## Proteins in serum-free conditioned medium from the low-metastatic mouse KPC pancreatic cancer line FC1199 (1 to 216 of 649)

FC1199 is a cell line derived from a pancreatic ductal adenocarcinoma in a KPC mouse. These mice carry pancreas-targeted mutant Kras and Trp53, and the resulting tumours closely resemble the human disease. The line was chosen as a low-metastatic counterpart to a more metastatic KPC line. The cells were grown in heavy-labelled, serum-free, phenol red-free SILAC medium for a day, and the filtered supernatant was captured on beads and digested for mass spectrometry.

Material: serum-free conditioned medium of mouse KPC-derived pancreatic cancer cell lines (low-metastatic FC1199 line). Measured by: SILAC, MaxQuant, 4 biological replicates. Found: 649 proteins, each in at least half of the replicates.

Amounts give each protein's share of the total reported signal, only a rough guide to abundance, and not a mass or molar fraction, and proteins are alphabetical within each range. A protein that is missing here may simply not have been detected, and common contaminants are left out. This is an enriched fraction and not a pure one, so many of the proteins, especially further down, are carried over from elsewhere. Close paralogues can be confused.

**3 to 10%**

| symbol | known location |
| --- | --- |
| Actb | cytoplasm and cytoskeleton |
| Clu | secreted and nucleus |
| Fn1 | secreted and extracellular space |
| H4c1 | nucleus and chromosome |

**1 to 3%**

| symbol | known location |
| --- | --- |
| Cst3 | secreted |
| Eno1 | cytoplasm and cell membrane |
| Flna | cytoplasm and cell cortex |
| Flnb | cytoplasm and cell cortex |
| Grn | secreted and lysosome |
| H2ac12/H2aj/H2ac15/… | nucleus and chromosome |
| H3-3a/H3c2/H3c1 | nucleus and chromosome |
| Hsp90ab1 | cytoplasm and melanosome |
| Hspa5 | endoplasmic reticulum and melanosome |
| Hspa8 | cytoplasm and melanosome |
| Hspg2 | secreted and extracellular space |
| Igfbp7 | secreted |
| Msn | cell membrane and cytoplasm |
| Pcolce | secreted |
| Pcsk9 | cytoplasm and secreted |
| Pkm | cytoplasm and nucleus |
| Spp1 | secreted |
| Timp2 | secreted |
| Vim | cytoplasm and cytoskeleton |

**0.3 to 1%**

| gene | known location |
| --- | --- |
| App | cell membrane and membrane |
| Cfb | secreted and cell surface |
| Cfl1 | nucleus and cytoplasm |
| Clstn1 | postsynaptic cell membrane and endoplasmic reticulum |
| Ctsl | lysosome and apical cell membrane |
| Cxcl5 | secreted |
| Eef2 | cytoplasm and nucleus |
| Eif5a/Eif5a2 | cytoplasm and nucleus |
| Ezr | apical cell membrane and cell projection |
| Fbln2 | secreted and extracellular space |
| Golm1 | Golgi |
| H1-2 | nucleus and chromosome |
| Hdgf | nucleus and cytoplasm |
| Hsp90aa1 | nucleus and cytoplasm |
| Hspe1 | mitochondrion |
| Igfbp4 | secreted |
| Ldha | cytoplasm |
| Lgals1 | secreted and extracellular space |
| Lmna | nucleus and nucleoplasm |
| Myh9 | cytoplasm and cytoskeleton |
| Ncl | nucleus and nucleolus |
| Nid1 | secreted and extracellular space |
| Npm1 | nucleus and nucleolus |
| Nucb1 | Golgi and cytoplasm |
| Pdia3 | endoplasmic reticulum and melanosome |
| Pfn1 | cytoplasm and cytoskeleton |
| Ppib | endoplasmic reticulum and melanosome |
| Prdx1 | cytoplasm |
| Rnase4 | secreted |
| Rps28 | cytoplasm and cytosol |
| Tkt |  |
| Tpm3 | cytoplasm and cytoskeleton |
| Tuba1b/Tuba1a/Tuba1c/… | cytoplasm and cytoskeleton |
| Vcp | cytoplasm and cytosol |

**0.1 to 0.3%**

| gene name | known location |
| --- | --- |
| Actn1 | cytoplasm and cytoskeleton |
| Actr3 | cytoplasm and cytoskeleton |
| Agrn | synapse and cell membrane |
| Ahnak |  |
| Aldoa | cytoplasm and myofibril |
| Anxa2 | secreted and extracellular space |
| Aplp2 | cell membrane and nucleus |
| Arpc1b | cytoplasm and cytoskeleton |
| Arpc4 | cytoplasm and cytoskeleton |
| Cap1 | cell membrane |
| Capg | nucleus and cytoplasm |
| Ccl20 | secreted |
| Ccn2 | secreted and extracellular space |
| Cdh1 | cell junction and adherens junction |
| D17H6S56E-5 |  |
| Dut | nucleus |
| Ecm1 | secreted and extracellular space |
| Eef1a1/Eef1a2 | cytoplasm and nucleus |
| Eef1b |  |
| Eif1ax/Eif1a | cytoplasm |
| Eif4a1/Eif4a2 | cytoplasm and perinuclear region |
| Fasn | cytoplasm and melanosome |
| Fat1 |  |
| Fbln1 | secreted and extracellular space |
| Flnc | cytoplasm and membrane |
| Ganab | endoplasmic reticulum and Golgi |
| Gapdh | cytoplasm and cytosol |
| Gsn | cytoplasm and cytoskeleton |
| H1-1 | nucleus and chromosome |
| H1-5 | nucleus and chromosome |
| Hexb | lysosome and cytoplasmic vesicle |
| Hint1 | cytoplasm and nucleus |
| Hist1h2bp/H2bc12/H2bc4/… | nucleus and chromosome |
| Hmga1 | nucleus and chromosome |
| Hmgb1 | nucleus and cytoplasm |
| Hmgb2 | nucleus and chromosome |
| Hnrnpu | nucleus and chromosome |
| Hspa4 | cytoplasm |
| Igsf8 | cell membrane |
| Lama5 | secreted and extracellular space |
| Lamc1 | secreted and extracellular space |
| Man2b1 | lysosome |
| Mdh2 | mitochondrion |
| Myl6 |  |
| Neo1 | cell membrane |
| Neu1 | lysosome and cell membrane |
| Nme1 | cytoplasm and nucleus |
| Pa2g4 | cytoplasm and nucleus |
| Pabpc1 | cytoplasm and stress granule |
| Pafah1b1 | cytoplasm and cytoskeleton |
| Pam | cytoplasmic vesicle and secretory vesicle membrane |
| Park7 | cell membrane and cytoplasm |
| Pcna | nucleus |
| Pgk1 | cytoplasm and cytosol |
| Plec | cytoplasm and cytoskeleton |
| Ppia | cytoplasm and secreted |
| Psmb6 | cytoplasm and nucleus |
| Pxdn | secreted and extracellular space |
| Rpl10a | cytoplasm |
| Rpl12 | cytoplasm |
| Rpl7 | cytoplasm |
| Rpl7a | cytoplasm |
| Rps14 | cytoplasm and nucleus |
| Rps27a/Uba52 | cytoplasm and nucleus |
| Rps3 | cytoplasm and nucleus |
| Rsl1d1 | nucleus and nucleolus |
| Set | cytoplasm and cytosol |
| Stip1 | cytoplasm and nucleus |
| Stmn1 | cytoplasm and cytoskeleton |
| Tubb4b/Tubb4a | cytoplasm and cytoskeleton |
| Tubb5 | cytoplasm and cytoskeleton |
| Vegfa | cytoplasm and nucleus |
| Wdr1 | cytoplasm and cytoskeleton |
| Ywhaz | cytoplasm and melanosome |

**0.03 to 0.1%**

| gene name | known location |
| --- | --- |
| Actn4 | nucleus and cytoplasm |
| Adam9 | cell membrane |
| Adss2 | cytoplasm and mitochondrion |
| Ang | secreted and nucleus |
| Arhgdia | cytoplasm |
| B2m | secreted |
| Bmp1 | Golgi and secreted |
| Cant1 | endoplasmic reticulum and Golgi |
| Capza2 |  |
| Capzb | cytoplasm and cytoskeleton |
| Casp3 | cytoplasm |
| Cdh2 | cell membrane and sarcolemma |
| Cfi | secreted and extracellular space |
| Crk | cytoplasm and cell membrane |
| Ctsd | lysosome and melanosome |
| Cycs | mitochondrion |
| Dag1 | secreted and extracellular space |
| Dbi | endoplasmic reticulum and Golgi |
| Dpysl2 | cytoplasm and cytosol |
| Dstn |  |
| Eef1d | nucleus |
| Eef1g |  |
| Efna1 | cell membrane and secreted |
| Eprs1 | cytoplasm and cytosol |
| Fkbp1a | cytoplasm and cytosol |
| Fkbp2 | endoplasmic reticulum |
| Fkbp4 | cytoplasm and cytosol |
| Fscn1 | cytoplasm and cytosol |
| Gdi2 | cytoplasm and membrane |
| H1-4 | nucleus and chromosome |
| Hmga2 | nucleus |
| Hnrnpa2b1 | nucleus and nucleoplasm |
| Hnrnpab | nucleus and cytoplasm |
| Hnrnpd | nucleus and cytoplasm |
| Hsp90b1 | endoplasmic reticulum and sarcoplasmic reticulum lumen |
| Iqgap1 | cell membrane and nucleus |
| Jag1 | membrane and cell membrane |
| Kars1 | cytoplasm and cytosol |
| Krt7 |  |
| Krt8 | cytoplasm and nucleus |
| Lamb1 | secreted and extracellular space |
| Lgals3bp | secreted and extracellular space |
| Mdh1 | cytoplasm and cytosol |
| Mif | secreted and cytoplasm |
| Msln | cell membrane and Golgi |
| Mtap | cytoplasm and nucleus |
| Mybbp1a | nucleus and nucleolus |
| Naca | cytoplasm and nucleus |
| Nsfl1c | nucleus and Golgi |
| P10404 | virion membrane and cell membrane |
| Pgd | cytoplasm |
| Phgdh |  |
| Pla2g7 | secreted and extracellular space |
| Prdx2 | cytoplasm |
| Prkcsh | endoplasmic reticulum |
| Psat1 |  |
| Psma2 | cytoplasm and nucleus |
| Psma3 | cytoplasm and nucleus |
| Psma6 | cytoplasm and nucleus |
| Psma7 | cytoplasm and nucleus |
| Psmc2 | cytoplasm |
| Ptprf | membrane |
| Rad23b | nucleus and cytoplasm |
| Rpl11 | nucleus and nucleolus |
| Rpl4 | cytoplasm |
| Rpl8 | cytoplasm |
| Rps10 | cytoplasm and nucleus |
| Rps11 | cytoplasm and nucleus |
| Rps20 | cytoplasm |
| Rps8 | cytoplasm and membrane |
| S100a6 | nucleus and cytoplasm |
| Sema3e | secreted |
| Serbp1 | cytoplasm and nucleus |
| Snd1 | cytoplasm and nucleus |
| Snx4 | early endosome and early endosome membrane |
| Sptbn1 | cytoplasm and cytoskeleton |
| Srsf1 | cytoplasm and nucleus |
| Tars1 | cytoplasm |
| Tmem132a | Golgi and endoplasmic reticulum |
| Tpt1 | cytoplasm |
| Trim28 | nucleus |
| Tspan8 | cell membrane |
| Tuba4a | cytoplasm and cytoskeleton |
| Ugdh |  |
| Vars1 |  |

Classic secreted and extracellular matrix proteins rank near the top, including fibronectin, clusterin, Igfbp7, osteopontin, progranulin, Pcsk9 and the basement membrane proteoglycan perlecan. Histones, actin, filamins, chaperones and glycolytic enzymes are also abundant, which points to material released by dying or lysed cells rather than secretion alone. Complement factors B and I and the chemokine Cxcl5 are also detected, and because the medium was serum-free these are most likely made by the tumour cells themselves.